Menin interactors in nuclear extracts of human MOLM-13 leukemia cells: Menin-GFP pull-down versus control beads

MOLM-13 is a human acute myeloid leukemia line carrying an MLL (KMT2A) rearrangement. Menin, the MEN1 gene product, is a scaffold that the MLL fusion protein needs to drive leukemia, and it also binds the AP-1 transcription factor JUND. Here GFP-tagged menin was expressed from a doxycycline-inducible construct and pulled down from nuclear extracts with GFP-binding beads, then compared with plain agarose beads to separate true partners from proteins that stick to beads.

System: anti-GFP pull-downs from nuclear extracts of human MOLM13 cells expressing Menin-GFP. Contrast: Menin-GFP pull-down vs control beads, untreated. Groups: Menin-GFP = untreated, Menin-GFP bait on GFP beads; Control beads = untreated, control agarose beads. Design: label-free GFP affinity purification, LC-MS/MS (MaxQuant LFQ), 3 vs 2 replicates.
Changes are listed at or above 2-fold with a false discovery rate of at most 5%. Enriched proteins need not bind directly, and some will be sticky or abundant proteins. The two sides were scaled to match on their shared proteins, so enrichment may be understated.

Of 655 proteins tested, 19 were enriched.

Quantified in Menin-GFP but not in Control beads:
Menin (MEN1): 3/3 replicates; Histone-lysine N-methyltransferase 2B (KMT2B): 3/3 replicates; Sacsin (SACS): 3/3 replicates; Four and a half LIM domains protein 3 (FHL3): 3/3 replicates; Transcription factor JunD (JUND): 3/3 replicates; Methionine-R-sulfoxide reductase B2, mitochondrial (MSRB2): 3/3 replicates; Histone-lysine N-methyltransferase 2A (KMT2A): 3/3 replicates; Leupaxin (LPXN): 3/3 replicates; DnaJ homolog subfamily A member 2 (DNAJA2): 3/3 replicates; UV excision repair protein RAD23 homolog A (RAD23A): 3/3 replicates; Protein SON (SON): 3/3 replicates; Mitochondrial peptide methionine sulfoxide reductase (MSRA): 3/3 replicates; DDB1- and CUL4-associated factor 11 (DCAF11): 3/3 replicates; DBIRD complex subunit ZNF326 (ZNF326): 3/3 replicates; Pescadillo homolog (PES1): 3/3 replicates.
Runt-related transcription factor 1 (RUNX1): 3/3 replicates; A-kinase anchor protein 8-like (AKAP8L): 3/3 replicates; Pleckstrin homology-like domain family A member 2 (PHLDA2): 3/3 replicates; Recombining binding protein suppressor of hairless (RBPJ): 3/3 replicates.

Besides the bait, the enriched proteins include KMT2A and KMT2B, the MLL methyltransferases whose N-termini bind menin, and the AP-1 factor JUND, which uses the same pocket. Most other enriched proteins have no known link to menin, and some may be nonspecific binders.